Arabidopsis thaliana ENH1 – Rubredoxin family protein

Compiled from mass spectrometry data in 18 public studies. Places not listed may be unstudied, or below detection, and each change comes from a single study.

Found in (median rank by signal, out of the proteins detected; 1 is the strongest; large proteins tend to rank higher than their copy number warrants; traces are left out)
* leaf; #480 of 1700 (7 studies, 200 to 880)
* mature pollen; #1300 of 3700 (1 study)
* seed; #3000 of 7800 (1 study)

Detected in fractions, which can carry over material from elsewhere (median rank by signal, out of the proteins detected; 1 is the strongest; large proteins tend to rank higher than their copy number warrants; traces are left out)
* shoot, thylakoids; #110 of 2600 (1 study)
* leaf, thylakoid membranes; #84 of 1100 (3 studies, 77 to 87)
* leaf nuclei, nuclear extract; #230 of 1600 (1 study)
* seed, polysomes; #1400 of 5300 (1 study)

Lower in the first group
* rosette leaves of hydroponically grown Arabidopsis thaliana Col-0 plants | iron deficiency vs control | 24× (n=4)
* rosette leaves of hydroponically grown Arabidopsis thaliana Col-0 plants | simultaneous copper and iron deficiency vs control | 44× (n=4)
* seeds of Arabidopsis thaliana accession Col-0 | imbibed (48 h) vs after-ripened seeds, monosomal fraction | 12× (n=3)
* seeds of Arabidopsis thaliana accession Col-0 | imbibed (48 h) vs freshly harvested seeds, polysomal fraction | 4.9× (n=3)
* 6-day-old Arabidopsis thaliana Col-0 seedlings | lincomycin vs untreated, in Col-0 | 16× (n=3)
* 6-day-old Arabidopsis thaliana gun1-102 mutant seedlings | lincomycin vs untreated, in gun1-102 mutant | 7.2× (n=3)
* whole Arabidopsis thaliana plants | var1-1 mutant vs wild type, under cold stress at 12 °C | 4.3× (n=3)
* shoots of 14-day-old Arabidopsis thaliana seedlings grown on MS Gelzan plates | proUBQ10::sfGFP-MfnG (OMY-producing) vs wild type | 2.5× (n=3)